== 2A6 – 1-aminocyclopropane-1-carboxylate oxidase homolog 5, Arabidopsis thaliana ==

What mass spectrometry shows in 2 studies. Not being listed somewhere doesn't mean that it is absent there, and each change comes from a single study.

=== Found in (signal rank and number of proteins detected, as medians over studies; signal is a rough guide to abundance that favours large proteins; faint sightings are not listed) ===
- seedling [no. 4100 of 6100 (1 study)]

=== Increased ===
- Arabidopsis thaliana Col-0 plants | carbon starvation vs control with carbon | 2x (n=4)
- Arabidopsis thaliana Col-0 plants | nitrogen starvation vs control with nitrogen | 17x (n=4)
- Arabidopsis thaliana plants | nitrogen starvation vs control with nitrogen, in atg5 knockout | 11x (n=4)
- Arabidopsis thaliana plants | nitrogen starvation vs control with nitrogen, in atg7 knockout | 4.4x (n=4)
- Arabidopsis thaliana plants | nitrogen starvation vs control with nitrogen, in atg8 nine-gene mutant | 2.3x (n=4)